## Dynactin 2 (MGAL_10B003874), Mytilus galloprovincialis

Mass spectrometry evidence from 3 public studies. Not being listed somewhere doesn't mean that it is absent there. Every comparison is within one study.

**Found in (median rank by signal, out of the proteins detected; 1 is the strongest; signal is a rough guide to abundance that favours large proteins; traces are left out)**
- gill — rank 660 of 3600 (1 study)
- hemocytes — rank 510 of 1100 (1 study)
- oocytes — rank 980 of 2700 (1 study)